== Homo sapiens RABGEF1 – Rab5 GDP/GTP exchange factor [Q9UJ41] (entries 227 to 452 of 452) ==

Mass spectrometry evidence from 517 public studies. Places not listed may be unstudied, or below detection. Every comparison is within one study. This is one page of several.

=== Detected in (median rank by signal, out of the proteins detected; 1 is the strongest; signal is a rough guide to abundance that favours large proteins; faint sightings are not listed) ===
  CD34+ hematopoietic stem/progenitor cells — #3700 of 7000 (1 study)
  HCT116 cells — #3800 of 7000 (8 studies, middle half 3400 to 4000)
  keratinocytes — #3100 of 4900 (1 study)
  Jurkat cells — #3800 of 7100 (10 studies, middle half 3400 to 4100)
  PC-3 cells — #3900 of 7500 (5 studies, 1800 to 4500)
  gingival fibroblasts (Homo sapiens with Human alphaherpesvirus 1) — #3200 of 5200 (1 study)
  HEK293T cells — #3800 of 7200 (18 studies, middle half 3400 to 4200)
  MV4-11 cells — #3800 of 7000 (4 studies, 3500 to 4100)
  HEK293 cells — #3800 of 7200 (23 studies, middle half 3300 to 4400)
  MDA-MB-468 cells — #3700 of 6700 (3 studies, 3200 to 3800)
  MEG-01 cells — #3900 of 7300 (2 studies, 3400 to 4400)
  neurons — #3400 of 5800 (1 study)
  bronchial epithelial cells (Homo sapiens with Severe acute respiratory syndrome coronavirus 2) — #3300 of 5400 (1 study)
  PANC-1 cells — #3900 of 7200 (4 studies, 3400 to 4400)
  SW1990 cells — #3800 of 7000 (1 study)
  HepG2 cells — #4000 of 7800 (11 studies, middle half 3900 to 4400)
  nasal epithelium ALI culture — #3000 of 4300 (1 study)
  brain microvascular endothelial cells — #3600 of 6300 (2 studies, 2700 to 4600)
  MFM223 and MDA-MB-231 cells — #3800 of 6900 (1 study)
  granulosa cells — #3500 of 5700 (1 study)
  A549 cells — #3900 of 7400 (16 studies, middle half 3800 to 4300)
  HT-29 cells — #4200 of 8300 (4 studies, 3200 to 5400)
  HMy2.C1R cells — #4100 of 7700 (1 study)
  lung — #4300 of 8800 (3 studies, 1900 to 4600)
  double-positive cells — #3500 of 5800 (1 study)
  hepatic stellate cells — #3700 of 6400 (1 study)
  A549 cells (Homo sapiens with Influenza A virus) — #4400 of 8800 (2 studies)
  AMO-1 cells — #3400 of 5300 (1 study)
  memory T cells — #3500 of 5500 (1 study)
  BLM cells — #4100 of 7700 (1 study)
  HCT-15 cells — #3400 of 5400 (1 study)
  intestinal organoid monolayers (Homo sapiens with microbial community) — #3700 of 6300 (1 study)
  SD-1 cells — #3600 of 5700 (1 study)
  HAP1 cells — #4000 of 7100 (9 studies, middle half 3600 to 4300)
  Calu-3 cells (Homo sapiens with Severe acute respiratory syndrome coronavirus 2) — #4100 of 7400 (1 study)
  A375R cells — #3600 of 5600 (1 study)
  bronchial epithelial cells (Homo sapiens with Severe acute respiratory syndrome-related coronavirus) — #3600 of 5400 (1 study)
  DLD-1 cells — #4600 of 8900 (3 studies, 3500 to 4600)
  low-grade serous ovarian carcinoma cell lines — #3600 of 5500 (1 study)
  esophagus — #3800 of 5900 (2 studies, 3700 to 3800)
  UM-UC-3 cells — #3500 of 5200 (1 study)
  THP-1 cells — #3700 of 5900 (3 studies, 2400 to 4800)
  Huh7 cells — #4300 of 7900 (6 studies, 3500 to 4800)
  bronchial epithelial cells — #3600 of 5500 (1 study)
  Ewing sarcoma cells — #4200 of 7300 (1 study)
  UT-7 cells — #3700 of 5900 (1 study)
  anterior lens capsule — #3600 of 5500 (1 study)
  pericytes (Homo sapiens with Human immunodeficiency virus 1 with Severe acute respiratory syndrome coronavirus 2) — #4000 of 6500 (1 study)
  colon cancer cells — #3800 of 6100 (1 study)
  SK-MEL-2 cells — #4000 of 6600 (1 study)
  MDA-MB-231-LM2 cells — #3700 of 5600 (1 study)
  intestinal epithelial cell monolayers — #3700 of 5500 (1 study)
  naive T cells — #3600 of 5400 (1 study)
  VCaP cells — #4200 of 7100 (1 study)
  myocardium — #3800 of 6000 (1 study)
  THP-1 macrophages (Homo sapiens with Vaccinia virus) — #4200 of 7200 (1 study)
  HaCaT cells (Homo sapiens with Human alphaherpesvirus 1) — #3800 of 5800 (1 study)
  pericytes (Homo sapiens with Severe acute respiratory syndrome coronavirus 2) — #4000 of 6500 (1 study)
  iPSC-derived macrophages — #4200 of 7200 (2 studies, 3400 to 5100)
  U251 cells — #4100 of 6600 (2 studies, 3100 to 5100)
  melanoma — #4300 of 7400 (2 studies, 4100 to 4500)
  U2OS cells — #4400 of 7600 (7 studies, 3300 to 5400)
  KCNR cells — #4700 of 8700 (1 study)
  Huh7 cells (Homo sapiens with MERS coronavirus) — #4200 of 6900 (1 study)
  KM12 cells — #4200 of 6700 (1 study)
  liver endothelial cells — #4700 of 8400 (1 study)
  DKFZ-BT40 cells — #3800 of 5600 (1 study)
  PL-21 cells — #3900 of 5700 (1 study)
  soleus muscle — #3900 of 5800 (1 study)
  MAST109 cells — #4800 of 8700 (1 study)
  CD8+ CAR-T cells — #4100 of 6400 (1 study)
  KM12L4a cells — #3800 of 5600 (1 study)
  kidney — #4100 of 6400 (1 study)
  MCF10A cells — #4400 of 7300 (4 studies, 3900 to 4600)
  proximal tubular epithelial cells — #4100 of 6400 (1 study)
  kidney endothelial cells — #4800 of 8500 (1 study)
  cardiac endothelial cells — #4700 of 8400 (1 study)
  K562 cells — #4400 of 7100 (11 studies, middle half 3800 to 4800)
  lung adenocarcinoma cells — #4400 of 7100 (2 studies, 3800 to 5000)
  Huh7 cells (Homo sapiens with SARS coronavirus) — #4200 of 6500 (1 study)
  NCI-H292 cells — #4000 of 6000 (1 study)
  brain endothelial cells — #4800 of 8500 (1 study)
  blastocyst — #4000 of 5800 (1 study)
  MOLT-4 cells — #4100 of 6100 (1 study)
  cultured adipocytes — #4000 of 6000 (1 study)
  T-REx-293 cells — #4900 of 8900 (1 study)
  induced pluripotent stem cells — #4600 of 7800 (6 studies, 2600 to 5000)
  293T cells — #4600 of 7600 (1 study)
  iPSC-derived myoblasts — #4000 of 5700 (1 study)
  lung endothelial cells — #4800 of 8500 (1 study)
  LNCaP cells — #4900 of 8800 (1 study)
  blood outgrowth endothelial cells — #4800 of 8300 (1 study)
  aortic endothelial cells — #4900 of 8600 (1 study)
  QBI-293 cells — #4400 of 7000 (1 study)
  293T cells (Homo sapiens with Severe acute respiratory syndrome coronavirus 2) — #4600 of 7600 (1 study)
  neural progenitor cells — #4500 of 7300 (3 studies, 4000 to 5200)
  DU145 cells — #4200 of 6200 (2 studies, 4000 to 4400)
  SET-2 cells — #4100 of 5900 (1 study)
  A2780 cells — #4700 of 7600 (2 studies, 4600 to 4700)
  HMC3 cells — #4800 of 8100 (2 studies, 4700 to 5000)
  Flp-In T-REx 293 cells — #4900 of 8300 (1 study)
  SK-MEL-147 cells — #4800 of 8000 (1 study)
  neural stem cells — #5000 of 8400 (2 studies, 4400 to 5500)
  A431 cells — #4800 of 7900 (1 study)
  prostate cancer organoids — #4600 of 7100 (1 study)
  pericytes — #4400 of 6500 (1 study)
  OCI-AML3 cells — #4200 of 6000 (1 study)
  LPS141 cells — #4900 of 8200 (1 study)
  cultured cancer cells — #5000 of 8300 (1 study)
  Mast97 cells — #5100 of 8700 (1 study)
  Huh7 cells (Homo sapiens with Severe acute respiratory syndrome coronavirus 2) — #4800 of 7600 (1 study)
  SW1463 cells — #5100 of 8600 (1 study)
  exocrine pancreas — #4600 of 6700 (1 study)
  TT cells — #5000 of 8100 (1 study)
  SK-N-BE(2) cells — #4900 of 7600 (1 study)
  patient-derived tumoroids — #4600 of 6600 (1 study)
  gastric cancer cell lines — #4900 of 7500 (1 study)
  pancreatic islets — #4700 of 6900 (1 study)
  NCI-H2030 cells — #5000 of 7900 (1 study)
  trophectoderm-like cells — #5300 of 8600 (1 study)
  PSN1 cells — #5400 of 8900 (1 study)
  iPSC-derived astrocytes (Homo sapiens with JC polyomavirus) — #5100 of 7600 (1 study)
  colorectal tumor — #6000 of 10000 (1 study)
  ovarian tumor — #5500 of 8100 (2 studies, 5000 to 6100)
  D283 Med cells — #6500 of 9600 (1 study)

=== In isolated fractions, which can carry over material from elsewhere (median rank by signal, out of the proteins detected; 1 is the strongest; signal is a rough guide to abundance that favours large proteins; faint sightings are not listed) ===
  H1299 cells, nuclear inclusions — #820 of 3300 (1 study)
  fibroblasts, cytosol — #1300 of 6100 (1 study)
  fibroblasts, cytosol (Homo sapiens with Murine respirovirus) — #1300 of 5900 (1 study)
  fibroblasts, organelles (Homo sapiens with Murine respirovirus) — #1800 of 6700 (1 study)
  fibroblasts, organelles — #1900 of 6700 (1 study)

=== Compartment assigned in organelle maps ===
  cytosol — U2OS cells, NCI-H2009 cells, NCI-H727 cells, Flp-In 293 cells, SGBS preadipocytes, CFBE41o- cells, A549 cells

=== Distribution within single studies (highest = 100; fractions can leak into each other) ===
  pleura cancer cell lines 100, breast cancer cell lines 75, kidney cancer cell lines 75, haematopoietic and lymphoid cancer cell lines 70, down to upper aerodigestive tract cancer cell lines 48
  SUM185PE cells 100, MDA-MB-453 cells 87, BT-549 cells 84, MDA-MB-231 cells 74, down to HCC2157 cells 53
  foreskin fibroblasts 100, embryoid bodies 45, induced pluripotent stem cells 44
  RKO cells 100, induced pluripotent stem cells 50, HT-29 cells 41
  foreskin fibroblasts 100, embryoid bodies 66, embryonic stem cells 57
  COR-L24 cells 100, TT cells 33, KYSE-270 cells 17, SU.86.86 cells 12
  RPE1 cells 100, HEK293T cells 72, U2OS cells 58, HCT116 cells 50
  PH5CH hepatocytes 100, SNU-387 cells 99, Hep3B cells 87, PLC/PRF/5 cells 64, down to HuH-1 cells 31
  MCF7 cells 100, NCI-H1975 cells 93, BLM cells 79, SK-MEL-2 cells 65, down to K562 cells 41
  MIA PaCa-2 cells 100, AsPC-1 cells 90, PANC-1 cells 88, SW1990 cells 78, down to Panc 10.05 cells 16
  PH5CH cells 100, SNU-387 cells 99, PH5CM-LTb1 cells 95, PH5CH-LTm cells 94, down to HuH-1 cells 31
  MOLM-16 cells 100, NOMO-1 cells 48, K562 cells 48

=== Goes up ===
  human Calu-3 cells; SARS-CoV-2 infection (24 h) vs mock: 1.3× (n=3)
  human cerebral organoids derived from stem cells; day 43 vs day 0 of differentiation: 1.3× (n=4)
  human cerebral organoids derived from stem cells; day 70 vs day 0 of differentiation: 1.8× (n=4)
  human cerebral organoids derived from stem cells; day 120 vs day 0 of differentiation: 1.8× (n=4)
  10-week cortical organoids differentiated from human induced pluripotent stem cells vs human induced pluripotent stem cells (UCLiOO017-A-1 line); cortical organoids (IDMA medium) vs undifferentiated iPSCs: 4× (n=3)
  10-week cortical organoids differentiated from human induced pluripotent stem cells vs human induced pluripotent stem cells (UCLiOO017-A-1 line); cortical organoids (BrainPhys medium) vs undifferentiated iPSCs: 2.7× (n=3)
  human hiPSC-derived Ngn2-induced neurons vs human hiPSCs; Ngn2-induced neurons (18 days) vs hiPSCs: 2.9× (n=2)
  H9 human embryonic stem cells differentiating into induced neurons by NGN2 induction; day 4 vs day 0 of neuronal differentiation: 1.3× (n=2)
  H9 human embryonic stem cells differentiating into induced neurons by NGN2 induction; day 6 vs day 0 of neuronal differentiation: 1.4× (n=2)
  H9 human embryonic stem cells differentiating into induced neurons by NGN2 induction; day 8 vs day 0 of neuronal differentiation: 1.6× (n=2)
  H9 human embryonic stem cells differentiating into induced neurons by NGN2 induction; day 10 vs day 0 of neuronal differentiation: 1.7× (n=2)
  H9 human embryonic stem cells differentiating into induced neurons by NGN2 induction; day 12 vs day 0 of neuronal differentiation: 1.8× (n=2)
  human iPSC-derived cells carrying doxycycline-inducible NGN2, cultured feeder-free; day 7 of neuronal induction vs undifferentiated iPSCs: 2.5× (n=3)
  human iPSC-derived cells carrying doxycycline-inducible NGN2, cultured feeder-free; day 14 of neuronal induction vs undifferentiated iPSCs: 2.8× (n=3)
  human KOLF2.1J iPSCs differentiated into neurons in culture; day 7 of neuronal differentiation vs undifferentiated iPSCs: 1.7× (n=5)
  human KOLF2.1J iPSCs differentiated into neurons in culture; day 10 of neuronal differentiation vs undifferentiated iPSCs: 1.8× (n=5)
  human KOLF2.1J iPSCs differentiated into neurons in culture; day 14 of neuronal differentiation vs undifferentiated iPSCs: 1.8× (n=5)
  human KOLF2.1J iPSCs differentiated into neurons in culture; day 21 of neuronal differentiation vs undifferentiated iPSCs: 2.1× (n=5)
  human KOLF2.1J iPSCs differentiated into neurons in culture; day 28 of neuronal differentiation vs undifferentiated iPSCs: 3.1× (n=5)
  human Ff-I01 iPSCs differentiated into hepatocyte-like cells in 2D culture; day 4 of differentiation vs day 0 iPSCs: 1.4× (n=2)
  lysosomes isolated by Lyso-IP from human K562 CRISPRi cells (total lysosomal extract); ATP6V1E1 knockdown vs non-targeting control: 1.7× (n=3)
  human LUHMES cells differentiated towards neurons in culture; day 15 of differentiation vs day 0, wild type: 1.6× (n=3)
  monocyte-derived myeloid cells from healthy human blood donors; CAF-induced MDSC vs immature dendritic cells: 1.9× (n=3)
  human pluripotent stem cells differentiating into cerebral organoids; 8 days vs 0 min of differentiation: 1.4× (n=4)
  chromatin fraction of human U2OS cells; H2O2 (60 min) vs untreated: 30× (n=4)
  human UM-Chor1 chordoma cells expressing Cas9; TBXT-inhibiting DARPin D4 vs control DARPin E3_5, both with non-targeting sgRNA: 1.5× (n=3)

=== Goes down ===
  primary B cells isolated from human peripheral blood and cultured; EBV infection (4 days) vs uninfected: 1.5× (n=3)
  primary B cells isolated from human peripheral blood and cultured; EBV infection (7 days) vs uninfected: 1.6× (n=3)
  primary B cells isolated from human peripheral blood and cultured; EBV infection (14 days) vs uninfected: 1.5× (n=3)
  primary B cells isolated from human peripheral blood and cultured; EBV infection (28 days) vs uninfected: 1.3× (n=3)
  adipocytes differentiated in culture from stromal vascular fraction cells of human subcutaneous adipose tissue; rosiglitazone vs solvent control: 1.5× (n=7)
  laser-microdissected epithelial cells from human fallopian tube lesions and high-grade serous carcinoma; invasive carcinoma vs FOXJ1-negative epithelium: 1.5× (n=6)
  frontal cortex tissue homogenates from human donors; Alzheimer's disease (Braak 4-6) vs non-demented controls (Braak 0-3): 1.5× (n=30)
  frontal cortex tissue homogenates from human donors; cerebral amyloid angiopathy vs non-demented controls (Braak 0-3): 1.7× (n=5)
  human HEK293 Flp-In T-REx cells; ATP5MG-tFT expression vs no fusion protein: quantified only in no fusion (n=4)
  human imBMEP-A immortalized bone marrow erythroid progenitor cells; day 7 vs day 0 of differentiation: 2× (n=8)

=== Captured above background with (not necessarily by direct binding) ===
  anti-HA pull-downs from human A375 melanoma cells; HA-EDEM2 pull-down vs empty vector pull-down: 5.2× (n=3)
  streptavidin pull-downs of biotinylated proteins from human cells with doxycycline-inducible TurboID fusions; RAF1 catalytic domain-TurboID vs GFP-TurboID, both in full medium: 2.2× (n=3)
  BirA*-FLAG bait BioID streptavidin pull-downs from human Flp-In T-REx 293 cells; Kir2.1 Δ314-315 mutant BioID vs transmembrane control BioID: quantified only in Kir2.1 mutant (n=3)
  Strep-Tactin pull-downs from human HEK293T cell lysate; ubiquitin pull-down vs empty beads: quantified only in ubiquitin (n=3)
  streptavidin pull-downs from human HEK293T (Flp-In T-REx 293) cells with tetracycline-induced expression of the biotin ligase BirA*, grown with biotin; PSMA4-BirA* pull-down vs BirA* alone: 3.1× (n=4)
  streptavidin pull-downs from human HEK293T (Flp-In T-REx 293) cells with tetracycline-induced expression of the biotin ligase BirA*, grown with biotin; PSMC2-BirA* pull-down vs BirA* alone: 4.3× (n=4)
  streptavidin pull-downs of APEX2-labelled proteins from human HEK293T cells expressing APEX2 fusion constructs; wild-type ZFP36L1-APEX2 pull-down vs GFP-APEX2 control: 2× (n=3)
  anti-FLAG pull-downs from human HEK293T cells; Flag-YTHDC1 pull-down vs empty vector pull-down: quantified only in YTHDC1 WT (n=3)
  anti-AAK1 immunoprecipitates from human hTERT RPE1 cells; anti-AAK1 IP from wild-type vs AAK1 knockout cells: quantified only in wild-type IP (n=4)
  TNF receptor complexes pulled down with TNF from human melanoma cells; biotinylated TNF pulldown vs unlabeled TNF control: 11× (n=3)
  streptavidin pull-downs of biotinylated proteins from human RKO cells expressing TurboID-TRIM52 vs streptavidin pull-downs of biotinylated proteins from human RKO cells expressing TurboID-EGFP; TurboID-TRIM52 pull-down vs TurboID-EGFP pull-down, both untreated: quantified only in TRIM52 untreated (n=3)
  affinity enrichments from human SH-SY5Y cell extracts; ubiquitin bait vs empty beads: quantified only in Ub (n=3)
  affinity enrichments from human SH-SY5Y cell extracts; pS65-ubiquitin bait vs empty beads: quantified only in pUb (n=3)
  affinity enrichments from human SH-SY5Y cell extracts; non-hydrolyzable pS65-ubiquitin bait vs empty beads: quantified only in nh-pUb (n=3)
  Ni-NTA pull-downs of RNF4-TULIP2 constructs from human U2OS cells; RNF4-TULIP2 pull-down vs RNF4-TULIP2-ΔGG pull-down: quantified only in RNF4-TULIP2 (n=2)

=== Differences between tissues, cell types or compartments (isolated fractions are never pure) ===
  Homo sapiens CD4+ T cells; nucleus vs cytosol, resting cells: 4.4× lower (n=3)
  Homo sapiens CD4+ T cells; membrane/organelle fraction vs cytosol, resting cells: 2.6× lower (n=3)
  Homo sapiens; fibroblasts vs iPSCs: 2.2× higher (n=3)
  Homo sapiens; foreskin fibroblasts vs HS980 embryonic stem cells: 1.7× higher (n=3)
  Homo sapiens; hepatic stellate cells vs hepatocytes: quantified only in Stellate cells (n=3)
  Homo sapiens; HepG2 cells vs PH5CH hepatocytes: 1.9× lower (n=3)
  Homo sapiens; HLE cells vs PH5CH hepatocytes: 1.7× lower (n=3)
  Homo sapiens; hiPS cells vs HEK293 cells, both carrying inducible KRAB-dCas9: 3.4× lower (n=3)
  Homo sapiens; RKO cells vs iPSCs: 2× higher (n=3)

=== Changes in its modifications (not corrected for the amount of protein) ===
  K103 ubiquitylation (GlyGly on lysine) (Q9UJ41): left atrial appendage tissue of patients undergoing cardiac valve surgery; atrial fibrillation vs sinus rhythm: 1.6× higher (n=3)
  K85 ubiquitylation (GlyGly on lysine) (Q9UJ41): left atrial appendage tissue of patients undergoing cardiac valve surgery; atrial fibrillation vs sinus rhythm: 2.3× higher (n=3)
  S108 phosphorylation (Q9UJ41): human BL-2 Burkitt lymphoma cells; 30 min anti-IgM stimulation vs unstimulated, both with DMSO solvent: 1.4× higher (n=2)
  S124 phosphorylation (Q9UJ41): human coronary artery endothelial cells in culture; VEGFA (15 min) vs untreated: 3.7× lower (n=4)
  S124 phosphorylation (Q9UJ41): human NCI-H358 lung cancer cells; MRTX1257 (24 h) vs DMSO: 1.4× higher (n=4)
  S124 phosphorylation (Q9UJ41): human HEK293 cells; 14H SGK inhibitor vs DMSO, both with IGF1: 1.9× lower (n=3)
  S124 phosphorylation (Q9UJ41): human hepatocellular carcinoma cells, phosphopeptide-enriched; glucagon vs vehicle: 2.4× lower (n=4)
  S124 phosphorylation (Q9UJ41): human PANC-1 pancreatic carcinoma cells; vvDD-IL2 vaccinia virus infection vs mock: 1.4× lower (n=4)
  S124 phosphorylation (Q9UJ41): human retinal pigment epithelial cells; okadaic acid vs untreated: 1.5× higher (n=3)
  S124 phosphorylation (Q9UJ41): human pluripotent stem cells differentiating into cerebral organoids; 4 days vs 0 min of differentiation: 1.6× lower (n=4)
  S124 phosphorylation (Q9UJ41): human SW-480 colorectal adenocarcinoma cells; LB-100 (4 µM, 12 h) vs untreated: 1.5× higher (n=4)
  S126 phosphorylation (Q9UJ41): human BL-2 Burkitt lymphoma cells; 30 min anti-IgM stimulation vs unstimulated, both with DMSO solvent: 1.9× higher (n=2)
  S132 phosphorylation (Q9UJ41): human NCI-H358 lung cancer cells; MRTX1257 (24 h) vs DMSO: 1.4× lower (n=4)
  S132 phosphorylation (Q9UJ41): human NCI-H358 lung cancer cells; MRTX1257 (72 h) vs DMSO: 1.5× lower (n=4)
  S132 phosphorylation (Q9UJ41): human OVCAR5 ovarian cancer cells; cisplatin for 24 h vs untreated, V5 control cells: 1.6× lower (n=4)
  S132 phosphorylation (Q9UJ41): human OVCAR5 ovarian cancer cells; cisplatin for 24 h vs untreated, V5-CT45 cells: 1.8× lower (n=4)
  S132 phosphorylation (Q9UJ41): human pluripotent stem cells differentiating into cerebral organoids; 8 days vs 0 min of differentiation: 2.5× higher (n=4)
  S132 phosphorylation (Q9UJ41): human SW837 colorectal cancer cells; MRTX1257 (72 h) vs DMSO: 1.4× lower (n=4)
  S386 phosphorylation (Q9UJ41): human MIA PaCa-2 cells; 10% serum (10 min) vs untreated: 61× higher (n=4)
  S390 phosphorylation (Q9UJ41): human retinal pigment epithelial cells; okadaic acid vs untreated: 1.5× lower (n=3)
  S390 phosphorylation (Q9UJ41): human RPE1 epithelial cells; DYRK1B-SFB overexpression (doxycycline, 36 h) vs DYRK1B control line: 1.5× lower (n=2)
  S390 phosphorylation (Q9UJ41): human RPE-1 retinal pigment epithelial cells; kinase-dead DYRK1A(K188R)-SFB vs wild-type DYRK1A-SFB overexpression: 1.9× higher (n=4)
  S400 phosphorylation (Q9UJ41): human DLD-1 cells; 10% serum (10 min) vs untreated: 6.3× lower (n=4)